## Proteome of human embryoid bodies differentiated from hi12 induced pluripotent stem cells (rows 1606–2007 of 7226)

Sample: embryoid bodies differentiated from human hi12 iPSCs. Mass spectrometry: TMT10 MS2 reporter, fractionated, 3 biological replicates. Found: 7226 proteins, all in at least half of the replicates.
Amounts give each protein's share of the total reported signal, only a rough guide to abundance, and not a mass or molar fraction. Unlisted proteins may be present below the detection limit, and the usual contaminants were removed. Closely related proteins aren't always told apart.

| gene | abundance (%) |
| --- | --- |
| RPL35A | 0.017 |
| SRI | 0.017 |
| VCAN | 0.017 |
| ZNF532 | 0.017 |
| CNOT2 | 0.017 |
| PSME2 | 0.017 |
| CORO1B | 0.017 |
| NAP1L1 | 0.017 |
| AK2 | 0.017 |
| GRSF1 | 0.017 |
| ITGA6 | 0.017 |
| YY1 | 0.017 |
| APMAP | 0.017 |
| ACADVL | 0.017 |
| CCDC88C | 0.017 |
| NDUFS4 | 0.017 |
| PPP1R18 | 0.017 |
| NXN | 0.017 |
| ANXA7 | 0.017 |
| RPS24 | 0.017 |
| BSG | 0.017 |
| NBAS | 0.017 |
| CTNNBL1 | 0.017 |
| UBE2C | 0.017 |
| DYNC2H1 | 0.017 |
| NBN | 0.017 |
| RPL14 | 0.017 |
| SKP1 | 0.017 |
| HACD3 | 0.017 |
| SDE2 | 0.017 |
| FABP7 | 0.017 |
| BRD8 | 0.017 |
| C1QBP | 0.017 |
| LSG1 | 0.017 |
| METTL14 | 0.017 |
| UBR7 | 0.017 |
| ARFGAP3 | 0.017 |
| POLR1E | 0.017 |
| SLC4A1AP | 0.017 |
| CHD2 | 0.017 |
| CARM1 | 0.017 |
| MED17 | 0.017 |
| SOX13 | 0.017 |
| HIBCH | 0.017 |
| PITPNA | 0.017 |
| CRTAP | 0.017 |
| VAPA | 0.017 |
| SCYL1 | 0.017 |
| DMAP1 | 0.017 |
| RTF2 | 0.017 |
| PFKL | 0.017 |
| KLC4 | 0.017 |
| KPNA6 | 0.017 |
| MRPS27 | 0.017 |
| ARHGAP1 | 0.017 |
| DNAJC11 | 0.017 |
| MAP3K4 | 0.017 |
| PXDN | 0.017 |
| SF3B6 | 0.017 |
| RRP15 | 0.017 |
| TFG | 0.017 |
| COIL | 0.017 |
| LTN1 | 0.017 |
| PXN | 0.017 |
| ZC3H4 | 0.017 |
| PARP2 | 0.017 |
| STUB1 | 0.017 |
| ARID1B | 0.017 |
| EIF3J | 0.017 |
| AKAP8L | 0.017 |
| DDX20 | 0.017 |
| UBFD1 | 0.017 |
| TES | 0.017 |
| USP48 | 0.017 |
| PDCD5 | 0.017 |
| STAG1 | 0.017 |
| ARAP1 | 0.017 |
| RAB11B | 0.017 |
| VAT1 | 0.017 |
| TRIO | 0.017 |
| SIRT1 | 0.017 |
| NUP85 | 0.017 |
| ESD | 0.017 |
| RPS25 | 0.017 |
| UFD1 | 0.017 |
| AKR1A1 | 0.017 |
| SUGP1 | 0.017 |
| CYP51A1 | 0.017 |
| RTN4 | 0.017 |
| CPOX | 0.017 |
| METTL16 | 0.017 |
| PFDN1 | 0.017 |
| ERLIN2 | 0.017 |
| CPVL | 0.017 |
| STRN | 0.017 |
| HSD17B10 | 0.017 |
| TXNDC12 | 0.017 |
| LSM14B | 0.017 |
| UCHL5 | 0.017 |
| ATP6V1A | 0.017 |
| GREB1 | 0.017 |
| RSRC2 | 0.017 |
| PKP2 | 0.017 |
| LENG8 | 0.017 |
| CUL4A | 0.017 |
| FAM111B | 0.017 |
| SMS | 0.016 |
| NCBP1 | 0.016 |
| CPSF3 | 0.016 |
| CCDC86 | 0.016 |
| ELP1 | 0.016 |
| HMGB3 | 0.016 |
| CSTF2 | 0.016 |
| DHX37 | 0.016 |
| ETFA | 0.016 |
| ALKBH5 | 0.016 |
| ACAT1 | 0.016 |
| PYCR1 | 0.016 |
| ARID3A | 0.016 |
| TEX10 | 0.016 |
| RPSA | 0.016 |
| LCMT1 | 0.016 |
| HMGN3 | 0.016 |
| OPTN | 0.016 |
| RAP1GDS1 | 0.016 |
| FOXRED1 | 0.016 |
| GNL1 | 0.016 |
| CAPN2 | 0.016 |
| TBC1D15 | 0.016 |
| HNRNPH2 | 0.016 |
| POGLUT3 | 0.016 |
| EMC1 | 0.016 |
| GOLIM4 | 0.016 |
| MRC2 | 0.016 |
| ERBIN | 0.016 |
| CRK | 0.016 |
| ACP1 | 0.016 |
| UTP15 | 0.016 |
| CDYL | 0.016 |
| NUP107 | 0.016 |
| ENSA | 0.016 |
| OGFOD1 | 0.016 |
| SNAP29 | 0.016 |
| PSME1 | 0.016 |
| NPC2 | 0.016 |
| TGOLN2 | 0.016 |
| PBXIP1 | 0.016 |
| SLC25A5 | 0.016 |
| UAP1 | 0.016 |
| MYG1 | 0.016 |
| PLOD3 | 0.016 |
| POGLUT1 | 0.016 |
| KIAA1217 | 0.016 |
| FKBP15 | 0.016 |
| C2CD5 | 0.016 |
| MICALL1 | 0.016 |
| GLDC | 0.016 |
| STK4 | 0.016 |
| GULP1 | 0.016 |
| UQCRFS1/UQCRFS1P1 | 0.016 |
| PLXNA1 | 0.016 |
| NUP54 | 0.016 |
| TMA16 | 0.016 |
| CASK | 0.016 |
| UBE2M | 0.016 |
| OSBPL1A | 0.016 |
| STOML2 | 0.016 |
| DHCR24 | 0.016 |
| STT3A | 0.016 |
| IGF1R | 0.016 |
| SNRPG/SNRPGP15 | 0.016 |
| PMM2 | 0.016 |
| LYPLA2 | 0.016 |
| NOM1 | 0.016 |
| PUS7 | 0.016 |
| STT3B | 0.016 |
| MAD2L1 | 0.016 |
| NUDT5 | 0.016 |
| ASPH | 0.016 |
| EP400 | 0.016 |
| SLC3A2 | 0.016 |
| LPP | 0.016 |
| CTCF | 0.016 |
| SELENBP1 | 0.016 |
| BUB1 | 0.016 |
| XPNPEP1 | 0.016 |
| SIPA1L1 | 0.016 |
| ACAA2 | 0.016 |
| ARFGAP1 | 0.016 |
| KIF1B | 0.016 |
| ATM | 0.016 |
| LSM14A | 0.016 |
| DDX3Y | 0.016 |
| UBE2K | 0.016 |
| CLIC4 | 0.016 |
| FAM50A | 0.016 |
| PSMB5 | 0.016 |
| NT5C2 | 0.016 |
| NAA10 | 0.016 |
| EIF2AK2 | 0.016 |
| PTGR1 | 0.016 |
| EXOC2 | 0.016 |
| ASL | 0.016 |
| ADA | 0.016 |
| ANK3 | 0.016 |
| WNK3 | 0.016 |
| PFN2 | 0.016 |
| SCP2 | 0.016 |
| CHD1L | 0.016 |
| RPL36A | 0.016 |
| LEMD2 | 0.016 |
| UBXN7 | 0.016 |
| SARS2 | 0.016 |
| PSMD8 | 0.016 |
| TJAP1 | 0.016 |
| MTPAP | 0.016 |
| H1-2 | 0.016 |
| EXOC4 | 0.016 |
| C9orf78 | 0.015 |
| METTL3 | 0.015 |
| PSMD7 | 0.015 |
| TRIM33 | 0.015 |
| NSRP1 | 0.015 |
| YKT6 | 0.015 |
| OBI1 | 0.015 |
| BCAR1 | 0.015 |
| MORF4L1 | 0.015 |
| SUCLG2 | 0.015 |
| TYMS | 0.015 |
| UQCRC1 | 0.015 |
| XRN1 | 0.015 |
| ELP2 | 0.015 |
| DNAJC3 | 0.015 |
| VDAC3 | 0.015 |
| UROD | 0.015 |
| PSMB2 | 0.015 |
| SOX2 | 0.015 |
| OSBPL9 | 0.015 |
| TMEM214 | 0.015 |
| ECHS1 | 0.015 |
| CLPB | 0.015 |
| TMED10 | 0.015 |
| AK3 | 0.015 |
| RAF1 | 0.015 |
| PELO | 0.015 |
| SPIN1 | 0.015 |
| NOVA1 | 0.015 |
| PTMS | 0.015 |
| DAZAP1 | 0.015 |
| TAF6 | 0.015 |
| CLASP2 | 0.015 |
| EXOC7 | 0.015 |
| USP15 | 0.015 |
| BAX | 0.015 |
| AQR | 0.015 |
| FAM114A2 | 0.015 |
| ECT2 | 0.015 |
| HADH | 0.015 |
| KIAA1671 | 0.015 |
| PDCD4 | 0.015 |
| WLS | 0.015 |
| ARFIP1 | 0.015 |
| ZNF609 | 0.015 |
| FOXK1 | 0.015 |
| INTS1 | 0.015 |
| SLC25A24 | 0.015 |
| PDPR | 0.015 |
| NIF3L1 | 0.015 |
| CNBP | 0.015 |
| ZFC3H1 | 0.015 |
| STK24 | 0.015 |
| NOL11 | 0.015 |
| SESTD1 | 0.015 |
| FARSA | 0.015 |
| ZNF622 | 0.015 |
| MAP2K3 | 0.015 |
| GPATCH1 | 0.015 |
| AS3MT | 0.015 |
| CFDP1 | 0.015 |
| NDUFA4 | 0.015 |
| NOL10 | 0.015 |
| WIZ | 0.015 |
| NUCB2 | 0.015 |
| NMD3 | 0.015 |
| RRAS2 | 0.015 |
| SEPTIN10 | 0.015 |
| SH3GLB2 | 0.015 |
| CRKL | 0.015 |
| KNOP1 | 0.015 |
| IFT74 | 0.015 |
| ATL2 | 0.015 |
| PPP4R2 | 0.015 |
| SMPD4 | 0.015 |
| MANF | 0.015 |
| DDAH1 | 0.015 |
| NIT2 | 0.015 |
| FAT1 | 0.015 |
| RPS27L | 0.015 |
| INF2 | 0.015 |
| VPS4B | 0.015 |
| TCAF1 | 0.015 |
| SH3BGRL | 0.015 |
| OCRL | 0.015 |
| NUDCD1 | 0.015 |
| DRG1 | 0.015 |
| THUMPD3 | 0.015 |
| ATP1B3 | 0.015 |
| XRCC4 | 0.015 |
| TBRG4 | 0.015 |
| CCDC50 | 0.015 |
| CCN2 | 0.015 |
| CDV3 | 0.015 |
| BRD2 | 0.015 |
| ROR2 | 0.015 |
| ANP32E | 0.015 |
| ADK | 0.015 |
| KPNA4 | 0.015 |
| ABLIM1 | 0.015 |
| MASTL | 0.015 |
| SETD3 | 0.015 |
| VPS33B | 0.015 |
| ELOB | 0.015 |
| TRMT1 | 0.015 |
| XPO4 | 0.015 |
| INTS9 | 0.015 |
| SCYL2 | 0.015 |
| PQBP1 | 0.015 |
| RPS6KA3 | 0.015 |
| RCC1 | 0.015 |
| PUS1 | 0.015 |
| CSNK2A1/CSNK2A3 | 0.015 |
| FILIP1L | 0.015 |
| SMAD5/SMAD1 | 0.015 |
| GPATCH8 | 0.014 |
| AMPH | 0.014 |
| NDUFA9 | 0.014 |
| RBM5 | 0.014 |
| TFIP11 | 0.014 |
| PRRC1 | 0.014 |
| N4BP2 | 0.014 |
| ARG2 | 0.014 |
| SLC1A5 | 0.014 |
| RBM19 | 0.014 |
| ATP6V1C1 | 0.014 |
| STXBP2 | 0.014 |
| G3BP2 | 0.014 |
| GINS3 | 0.014 |
| AP2A2 | 0.014 |
| ARIH2 | 0.014 |
| MRPL44 | 0.014 |
| EIF2B3 | 0.014 |
| CDK13 | 0.014 |
| RPN2 | 0.014 |
| RB1 | 0.014 |
| SYNE1 | 0.014 |
| SMNDC1 | 0.014 |
| CNOT9 | 0.014 |
| AGFG1 | 0.014 |
| NOL9 | 0.014 |
| COX6C | 0.014 |
| ROBO1 | 0.014 |
| TSG101 | 0.014 |
| WDR33 | 0.014 |
| APLP2 | 0.014 |
| CDC27 | 0.014 |
| ANXA11 | 0.014 |
| NOTCH2 | 0.014 |
| B4DLN1 | 0.014 |
| RHEB | 0.014 |
| UTP4 | 0.014 |
| RACGAP1 | 0.014 |
| ZCCHC8 | 0.014 |
| SERF2 | 0.014 |
| GATAD2B | 0.014 |
| TSC2 | 0.014 |
| RFC3 | 0.014 |
| ALDOC | 0.014 |
| ACTR1A | 0.014 |
| MRPL3 | 0.014 |
| NOP53 | 0.014 |
| SAR1A | 0.014 |
| RAD18 | 0.014 |
| MAP7D3 | 0.014 |
| DCTN2 | 0.014 |
| ENO2 | 0.014 |
| ERP44 | 0.014 |
| TONSL | 0.014 |
| PICALM | 0.014 |
| MAN2A1 | 0.014 |
| TNPO3 | 0.014 |
| OTUB1 | 0.014 |
| GTPBP1 | 0.014 |
| SRFBP1 | 0.014 |
| RAB2A | 0.014 |
| RSU1 | 0.014 |
| RBM34 | 0.014 |
| ZEB2 | 0.014 |
| SNRPC | 0.014 |
| EZH2 | 0.014 |
| GATD3 | 0.014 |
| MEPCE | 0.014 |
| POLR1B | 0.014 |